GGCT (Gamma-glutamylcyclotransferase), Homo sapiens (entries 1 to 249 of 996)

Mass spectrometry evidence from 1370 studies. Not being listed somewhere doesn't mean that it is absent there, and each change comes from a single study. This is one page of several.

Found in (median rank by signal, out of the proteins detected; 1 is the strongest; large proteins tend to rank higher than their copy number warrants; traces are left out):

  sweat — #14 of 920 (2 studies, 13 to 16)
  mammary xenograft tumor (Homo sapiens with Mus musculus) — #71 of 8100 (1 study)
  honeycomb cyst airway — #76 of 3500 (1 study)
  stratum corneum — #71 of 1800 (2 studies, 28 to 110)
  small airway — #120 of 2600 (1 study)
  alveoli — #110 of 1400 (1 study)
  epithelium overlying fibroblastic foci — #150 of 2500 (1 study)
  intracranial artery — #72 of 420 (1 study)
  skin organoid epidermis — #300 of 7100 (1 study)
  epidermis of skin equivalent — #230 of 3700 (1 study)
  skin dermal-epidermal junction — #120 of 920 (1 study)
  BT-474 cells — #320 of 5800 (4 studies, 220 to 590)
  skin epidermis — #67 of 240 (1 study)
  uterine fluid — #220 of 2400 (1 study)
  LNCaP cells — #340 of 5000 (8 studies, middle half 300 to 520)
  LNCaP AI cells — #400 of 6700 (1 study)
  arterial media — #130 of 670 (1 study)
  SK-BR-3 cells — #410 of 5600 (3 studies, 300 to 580)
  MCF7 and T47D cells — #490 of 7400 (1 study)
  skin-derived mast cells — #370 of 4100 (1 study)
  Merkel cell carcinoma xenograft tumor (Homo sapiens with Mus musculus) — #610 of 11000 (1 study)
  fibroblastic foci — #310 of 2700 (1 study)
  KM12SM cells — #520 of 6700 (1 study)
  SW1463 cells — #590 of 8600 (1 study)
  inner limiting membrane — #160 of 670 (1 study)
  U1 cells (Homo sapiens with Human immunodeficiency virus 1) — #530 of 6400 (1 study)
  prostate cancer organoids — #560 of 7100 (1 study)
  NCI-H660 cells — #690 of 9500 (1 study)
  mammary epithelial and breast cancer cell lines — #470 of 4300 (1 study)
  CaOV3 cells — #520 of 5000 (1 study)
  colorectal cancer organoids — #580 of 6200 (3 studies, 300 to 2500)
  red blood cells — #210 of 800 (4 studies, 69 to 370)
  HCC1937 cells — #480 of 4100 (1 study)
  endometrial organoids — #250 of 1100 (1 study)
  SCC61 cells — #440 of 3300 (1 study)
  KM12C cells — #630 of 6800 (1 study)
  VCaP cells — #640 of 6300 (2 studies, 450 to 820)
  lymphoma cell lines — #780 of 9100 (1 study)
  organotypic epidermis — #680 of 6700 (1 study)
  lymph node — #370 of 2000 (1 study)
  T47D cells — #560 of 4300 (8 studies, middle half 470 to 720)
  tear fluid — #420 of 2400 (7 studies, 200 to 530)
  brain organoids (Homo sapiens with Oropouche virus) — #630 of 5200 (1 study)
  patient-derived tumoroids — #720 of 6600 (1 study)
  GP2d cells — #700 of 6200 (1 study)
  metastatic tumor — #410 of 2100 (1 study)
  prostate tumor orthograft (Homo sapiens with Mus musculus) — #490 of 3000 (1 study)
  A431 cells — #720 of 6200 (4 studies, 220 to 2200)
  iPSC-derived neuronal cells — #810 of 7600 (1 study)
  KMS-34 cells — #640 of 4700 (1 study)
  22Rv1 cells — #680 of 5100 (8 studies, middle half 470 to 1000)
  prostate cancer cells — #790 of 7100 (3 studies, 640 to 2100)
  bronchoalveolar lavage fluid — #410 of 1900 (4 studies, 320 to 640)
  tubulointerstitium — #340 of 1300 (1 study)
  ocular surface — #380 of 1600 (1 study)
  OMM2.5 cells — #560 of 3400 (1 study)
  anus — #490 of 2600 (1 study)
  HaCaT cells (Homo sapiens with Human alphaherpesvirus 1) — #740 of 5800 (1 study)
  pancreatic cancer cell lines — #580 of 3500 (1 study)
  mature monocyte-derived dendritic cells (Homo sapiens with human herpesvirus 2) — #600 of 3800 (1 study)
  MUTZ-3 cells — #630 of 4200 (1 study)
  epiretinal membrane — #330 of 1200 (1 study)
  NT2-D1 cells — #690 of 4800 (1 study)
  HT-29 cells — #840 of 7100 (6 studies, 320 to 2100)
  telencephalic organoids — #760 of 5900 (1 study)
  A431/CCKBR cells — #590 of 3500 (1 study)
  NT2 cells — #780 of 6100 (2 studies, 760 to 810)
  double-positive cells — #760 of 5800 (1 study)
  mobilized peripheral blood CD34+ cells — #930 of 8300 (1 study)
  iPSC-derived midbrain progenitor cells — #830 of 6700 (1 study)
  HD-MB03 cells — #670 of 4300 (2 studies, 650 to 690)
  metastatic pancreatic ductal adenocarcinoma tumor — #860 of 7000 (1 study)
  endometrium — #650 of 4000 (1 study)
  SH-SY5Y cells — #920 of 7300 (14 studies, middle half 800 to 1100)
  lymph — #170 of 250 (1 study)
  leukemic stem/progenitor cells — #980 of 7800 (1 study)
  upper respiratory tract swabs (Homo sapiens with Severe acute respiratory syndrome coronavirus 2) — #390 of 1200 (1 study)
  SW620 cells — #900 of 6500 (5 studies, 640 to 1400)
  CD34+ hematopoietic stem/progenitor cells — #940 of 7000 (1 study)
  MDA-MB-468 cells — #840 of 5600 (5 studies, 630 to 890)
  colon submucosa/wall — #620 of 3000 (1 study)
  blood — #320 of 760 (2 studies, 250 to 380)
  melanoma — #980 of 7300 (3 studies, 870 to 1100)
  monocyte-derived mature dendritic cells (Homo sapiens with Human alphaherpesvirus 2) — #710 of 3900 (1 study)
  ABC-1 cells — #660 of 3300 (1 study)
  neurons — #870 of 5800 (1 study)
  MEL202 R625G-DEG cells — #1000 of 7900 (1 study)
  prostate tumor xenograft — #450 of 1500 (1 study)
  HMy2.C1R cells — #1000 of 7700 (1 study)
  tumor interstitial fluid — #430 of 1400 (2 studies, 300 to 560)
  iPSC-derived dopaminergic neurons — #1100 of 8800 (1 study)
  differentiated neural progenitor cells — #900 of 5900 (1 study)
  choroid plexus organoids — #950 of 6300 (1 study)
  MCF7-TR cells — #430 of 1300 (1 study)
  dorsolateral prefrontal cortex — #640 of 2800 (1 study)
  pancreatic stroma — #540 of 2000 (1 study)
  iPSC-derived astrocytes (Homo sapiens with JC polyomavirus) — #1000 of 7600 (1 study)
  KM12L4a cells — #900 of 5600 (1 study)
  saliva — #340 of 770 (9 studies, middle half 300 to 480)
  colon cancer cells — #950 of 6100 (1 study)
  SW480 cells — #1000 of 6700 (8 studies, middle half 590 to 1400)
  HEK293T cells (Homo sapiens with Severe acute respiratory syndrome coronavirus 2) — #880 of 5200 (1 study)
  ChiPS4 cells — #760 of 3900 (1 study)
  skeletal muscle fibers — #540 of 2000 (6 studies, 350 to 1500)
  pancreatic duct-like organoids — #880 of 5200 (2 studies, 830 to 930)
  OE19 cells — #710 of 3200 (1 study)
  neutrophils — #700 of 3100 (4 studies, 510 to 1200)
  H460 cells — #1000 of 6500 (1 study)
  LS180 cells — #1300 of 11000 (1 study)
  urine — #570 of 2000 (7 studies, 300 to 1200)
  LN-18 cells — #610 of 2300 (1 study)
  WM239A cells — #1100 of 7200 (1 study)
  Ishikawa cells — #960 of 5400 (2 studies, 880 to 1000)
  embryoid bodies — #1100 of 7200 (1 study)
  nasal epithelium ALI culture — #860 of 4300 (1 study)
  lymph node perfusate — #510 of 1500 (1 study)
  soleus muscle — #900 of 4700 (2 studies, 780 to 1000)
  MCF7 cells — #860 of 4200 (37 studies, middle half 570 to 1200)
  GSC456 glioblastoma stem cells — #1100 of 7000 (1 study)
  NALM-6 cells — #1200 of 8100 (1 study)
  RERF-LC-KJ cells — #770 of 3300 (1 study)
  nasal epithelium ALI culture (Homo sapiens with Severe acute respiratory syndrome coronavirus 2) — #890 of 4300 (1 study)
  JSQ-3 cells — #770 of 3300 (1 study)
  hippocampus — #860 of 4100 (3 studies, 640 to 1100)
  SK-N-BE(2)-C cells — #930 of 4700 (1 study)
  AML cells — #1000 of 6000 (3 studies, 860 to 2500)
  low-grade serous ovarian cancer cells — #790 of 3400 (1 study)
  HEK293A cells — #900 of 4400 (1 study)
  exocrine pancreas parenchyma — #680 of 2500 (1 study)
  SNU-C5 cells (Homo sapiens with Escherichia coli) — #1300 of 9100 (1 study)
  HPDE cells — #690 of 2500 (1 study)
  DAOY cells — #1100 of 5900 (2 studies, 760 to 1400)
  RPMI-8226 cells — #1100 of 6200 (2 studies, 720 to 1500)
  placenta barrier model — #1200 of 7000 (1 study)
  SK-MEL-2 cells — #1100 of 6600 (1 study)
  HEK293 Flp-In cells — #1300 of 8400 (1 study)
  tear fluid and conjunctival cells — #460 of 1100 (1 study)
  NCI-H292 cells — #1100 of 6000 (1 study)
  BT-20 cells — #1100 of 6000 (2 studies, 710 to 1500)
  COR-L24 cells — #1300 of 8500 (1 study)
  H4 neuroglioma cells — #830 of 3500 (1 study)
  sonicate fluid — #450 of 1000 (1 study)
  breast tumor — #910 of 4100 (7 studies, 770 to 1500)
  blood serum — #430 of 920 (2 studies, 260 to 610)
  CHME3 cells — #880 of 3800 (1 study)
  nasal secretions — #530 of 1400 (1 study)
  hair shaft — #300 of 440 (1 study)
  Purkinje cells — #840 of 3400 (1 study)
  tonsil — #1000 of 5000 (1 study)
  NUGC cells — #680 of 2200 (1 study)
  reticulocytes — #490 of 1200 (1 study)
  MD55A3 cells — #1300 of 7700 (1 study)
  LS1034 cells — #1300 of 7900 (1 study)
  LS174T cells — #1000 of 4700 (2 studies, 930 to 1100)
  LP-1 cells — #1300 of 8100 (1 study)
  SNU-C5 cells — #1300 of 8000 (1 study)
  stem cell-derived cerebral organoids — #1100 of 5600 (1 study)
  wound fluid — #410 of 750 (1 study)
  T-REx-293 cells — #1300 of 7100 (2 studies, 1100 to 1400)
  monocyte-derived mature dendritic cells — #940 of 3900 (1 study)
  MFM223 and MDA-MB-231 cells — #1300 of 6900 (1 study)
  OECM-1 cells — #1200 of 6700 (1 study)
  K562 cells — #1200 of 6100 (21 studies, middle half 1100 to 1500)
  testis — #1200 of 5700 (1 study)
  amniotic fluid — #640 of 1700 (2 studies, 630 to 640)
  RCC4 cells — #1200 of 6300 (1 study)
  neural stem cells — #1400 of 8400 (2 studies, 940 to 1900)
  cholangiocytes — #1300 of 7500 (1 study)
  Calu-3 cells (Homo sapiens with Severe acute respiratory syndrome coronavirus 2) — #1300 of 7400 (4 studies, 820 to 1800)
  vitreous humor — #360 of 560 (1 study)
  induced pluripotent stem cells — #1300 of 7000 (20 studies, middle half 1000 to 1800)
  HGEK-16 gingival keratinocytes (Homo sapiens with Aggregatibacter aphrophilus) — #890 of 3300 (1 study)
  MOLM-13 cells — #1200 of 5800 (3 studies, 1100 to 1600)
  NCI-H1975 cells — #1100 of 5500 (2 studies, 1000 to 1300)
  WM-266-4 cells — #770 of 2500 (1 study)
  HGEK-16 gingival keratinocytes (Homo sapiens with Aggregatibacter actinomycetemcomitans) — #890 of 3300 (1 study)
  U937 cells — #1100 of 5400 (6 studies, 630 to 1400)
  microglia — #1300 of 7200 (1 study)
  cerebral organoids — #1200 of 6100 (7 studies, 790 to 2000)
  colon goblet cells — #1300 of 6800 (1 study)
  monocyte-derived mature dendritic cells (Homo sapiens with Human alphaherpesvirus 1) — #980 of 3900 (1 study)
  neural progenitor cells — #1200 of 5700 (5 studies, 660 to 1500)
  IMR-32 cells — #890 of 3200 (1 study)
  vertebral bone marrow — #440 of 760 (1 study)
  Flp-In 293 cells — #1400 of 7700 (1 study)
  patient-derived glioblastoma cells — #1000 of 4100 (1 study)
  CD8+ T cell clones — #860 of 2800 (1 study)
  imBMEP-A cells — #950 of 3500 (1 study)
  aortic smooth muscle cells — #1200 of 5300 (1 study)
  HGEK-16 gingival keratinocytes (Homo sapiens with Aggregatibacter aphrophilus with Aggregatibacter actinomycetemcomitans) — #930 of 3300 (1 study)
  SK-MEL-28 cells — #1700 of 11000 (1 study)
  NCI-H1568 cells — #1400 of 7200 (1 study)
  monocyte-derived macrophages — #1100 of 5000 (8 studies, middle half 970 to 1400)
  iPSC-derived microglia — #1300 of 6700 (2 studies, 1100 to 1500)
  frontal lobe — #880 of 3000 (1 study)
  iPSC-derived midbrain dopaminergic neurons — #1300 of 6800 (2 studies, 1100 to 1500)
  MelJuSo cells — #1200 of 5000 (2 studies, 700 to 1600)
  AC16 cells (Homo sapiens with Severe acute respiratory syndrome coronavirus 2) — #1100 of 4400 (1 study)
  SW48 cells — #950 of 3400 (1 study)
  BE(2)-C cells — #1200 of 5400 (2 studies, 1000 to 1400)
  HAP1 cells — #1400 of 7100 (11 studies, middle half 1300 to 1900)
  K029A cells — #1300 of 6600 (1 study)
  HaCaT cells — #820 of 2500 (9 studies, middle half 740 to 920)
  HPAF-II cells — #1000 of 3800 (2 studies, 610 to 1400)
  gastric cancer cell lines — #1400 of 7500 (1 study)
  skin — #740 of 2000 (13 studies, middle half 330 to 1000)
  brainstem — #1100 of 4000 (1 study)
  OCI-Ly1 cells — #1500 of 7900 (1 study)
  urothelial cells — #1400 of 7500 (1 study)
  HGEK-16 gingival keratinocytes — #920 of 3100 (1 study)
  epidermis — #640 of 1400 (4 studies, 67 to 1300)
  RT-112 cells — #850 of 2600 (2 studies, 140 to 1600)
  MIA PaCa-2 cells — #1200 of 5200 (12 studies, middle half 1000 to 1400)
  dermal interstitial fluid — #600 of 1300 (1 study)
  H1299 cells — #1400 of 7300 (3 studies, 1300 to 1600)
  Flp-In T-REx 293 cells — #1500 of 8300 (1 study)
  peripheral blood leukocytes — #1100 of 4100 (1 study)
  prostate — #850 of 2500 (3 studies, 580 to 3400)
  urothelial cells (Homo sapiens with BK polyomavirus) — #1500 of 7500 (1 study)
  A375 cells — #1300 of 5600 (14 studies, middle half 1000 to 1600)
  143B cells — #1100 of 4500 (1 study)
  blood neutrophils — #1000 of 3800 (9 studies, middle half 950 to 1400)
  Huh1 cells — #1300 of 5900 (2 studies, 1100 to 1500)
  NB1 cells — #1600 of 8300 (2 studies, 1200 to 1900)
  BeWo b30 cells — #1100 of 4000 (1 study)
  luminal progenitor cells — #1300 of 5800 (1 study)
  cerebral cortex — #1300 of 5500 (5 studies, 720 to 2200)
  mesangial cells — #1400 of 6800 (1 study)
  endothelial colony forming cells — #1600 of 8300 (1 study)
  primary hepatocytes — #1200 of 4900 (3 studies, 1100 to 1600)
  iPSC-derived neurons — #1400 of 6800 (6 studies, 920 to 1700)
  MEG-01 cells — #1500 of 7300 (2 studies, 1300 to 1700)
  CHP-212 cells — #760 of 1900 (1 study)
  pancreatic ductal adenocarcinoma cells — #660 of 1400 (1 study)
  A2780 cells — #1400 of 6100 (4 studies, 660 to 1900)
  teratoma — #1000 of 3400 (1 study)
  jejunal enteroids — #1400 of 6700 (1 study)
  lung microvascular endothelial cells — #1200 of 4600 (1 study)
  hippocampal graft (Homo sapiens with Mus musculus) — #1500 of 7600 (1 study)
  peripheral blood mononuclear cells — #1300 of 5900 (5 studies, 350 to 1500)
  T cells — #1100 of 3700 (7 studies, 91 to 2100)
  SK-MEL-147 cells — #1600 of 8000 (1 study)
  substantia nigra — #1200 of 5000 (2 studies, 990 to 1500)
  Panc-1 cells — #1300 of 5600 (8 studies, middle half 950 to 1800)
  A375R cells — #1300 of 5600 (1 study)
  Panc 10.05 cells — #1300 of 5500 (1 study)
  AML blasts — #1300 of 5800 (2 studies, 480 to 2200)
  hepatocyte-like cells — #1000 of 3300 (1 study)
  PL-21 cells — #1300 of 5700 (1 study)